**ZEAMMB73_Zm00001d028093 (Calcium-transporting ATPase), Zea mays**

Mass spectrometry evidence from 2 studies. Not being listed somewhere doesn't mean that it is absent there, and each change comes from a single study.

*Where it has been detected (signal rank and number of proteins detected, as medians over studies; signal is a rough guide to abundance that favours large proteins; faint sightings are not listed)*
- root | rank 1000 of 3700 (2 studies, 600 to 1400)

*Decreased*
- drought (40% field capacity) vs ambient moisture (80% field capacity), both with autoclaved inoculum, in roots of greenhouse-grown maize plants inoculated with Andropogon virginicus soil rhizobiota: 3.3× (n=3)
- live vs autoclaved Andropogon inoculum, both under ambient moisture, in roots of greenhouse-grown maize plants inoculated with Andropogon virginicus soil rhizobiota: 7.1× (n=3)